Title: Rattus norvegicus Arl6ip1 (ADP-ribosylation factor like GTPase 6 interacting protein 1) [Q7TMZ5]

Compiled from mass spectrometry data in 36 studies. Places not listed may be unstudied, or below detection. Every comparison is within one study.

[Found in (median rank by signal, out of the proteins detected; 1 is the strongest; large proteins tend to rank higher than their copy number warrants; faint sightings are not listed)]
- blood	#340 of 1400 (1 study)
- NR8383 cells	#1200 of 6000 (1 study)
- kidney	#1500 of 5300 (2 studies, 970 to 2000)
- R28 cells	#1500 of 4200 (1 study)
- spinal cord	#2000 of 6700 (2 studies, 1800 to 2100)
- cortical neurons	#1400 of 3300 (2 studies, 1200 to 1700)
- PC12 cells	#1500 of 3600 (1 study)
- thymus	#1700 of 3800 (1 study)
- INS-1E cells	#2800 of 10000 (1 study)
- trigeminal ganglion	#2000 of 4800 (1 study)
- hippocampus	#2200 of 5200 (4 studies, 1200 to 3400)
- neocortex	#1800 of 3300 (1 study)
- cultured neuronal cells	#2500 of 6300 (1 study)
- testis	#2200 of 4400 (2 studies, 700 to 3700)
- oligodendrocyte precursor cells	#2000 of 3400 (1 study)
- brain	#2000 of 3300 (3 studies, 1600 to 2200)
- nucleus accumbens	#2800 of 5900 (2 studies, 1700 to 3800)
- heart left ventricle	#2100 of 3300 (1 study)
- frontal cortex	#3400 of 6700 (1 study)
- neurointermediate lobe of pituitary	#3600 of 7400 (2 studies, 3400 to 3800)
- spermatocytes	#3000 of 4300 (1 study)
- spermatids	#3000 of 4200 (1 study)
- primitive heart tube	#3800 of 7100 (1 study)
- bone marrow mesenchymal stromal cells	#4000 of 7300 (1 study)
- left atrium	#3800 of 5600 (1 study)
- heart primordium	#4600 of 7200 (1 study)

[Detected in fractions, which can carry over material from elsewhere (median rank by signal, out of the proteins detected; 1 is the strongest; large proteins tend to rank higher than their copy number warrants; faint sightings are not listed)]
- brain, synaptic vesicles	#160 of 3200 (1 study)
- INS-1E cells, membranes	#1400 of 9300 (1 study)
- L6 myoblasts, membranes	#1200 of 6200 (1 study)

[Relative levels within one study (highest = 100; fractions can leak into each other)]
- kidney 100, testis 46, lung 24
- fractions of INS-1E cells: membranes 100, whole 42, nucleus 6, cytoplasm 3

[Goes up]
- bile acid diet (1% w/w, 10 days) vs control diet, in colonic epithelial cells isolated from male Wistar Munich rats: 1.5× (n=5)
- Tbx18 transduction vs GFP transduction, in neonatal rat ventricular myocytes in culture: 1.5× (n=5)

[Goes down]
- 3 days of differentiation vs undifferentiated myoblasts, in membrane-enriched fraction of rat L6 myoblast cell line differentiated into myotubes: 2.9× (n=3)
- 7-day myotubes vs undifferentiated myoblasts, in membrane-enriched fraction of rat L6 myoblast cell line differentiated into myotubes: 4.1× (n=3)

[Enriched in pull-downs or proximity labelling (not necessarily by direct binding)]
- UV crosslinking vs no UV, after pacSph labelling, in streptavidin pull-downs of pacSph-labelled sphingolipid-protein complexes from Sgpl1-knockout rat Ins1E cells: 5.5× (n=4, technical repeats)

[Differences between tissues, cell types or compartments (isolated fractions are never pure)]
- cytoplasm vs total lysate, in Rattus norvegicus INS-1E cells: 17× lower (n=3)
- membrane fraction vs total lysate, in Rattus norvegicus INS-1E cells: 2× higher (n=3)
- nucleus vs total lysate, in Rattus norvegicus INS-1E cells: 6.9× lower (n=3)
- kidney vs liver, in Rattus norvegicus: quantified only in kidney (n=3)
- lung vs kidney, in Rattus norvegicus: 4.4× lower (n=4)
- testis vs kidney, in Rattus norvegicus: 2.1× lower (n=4)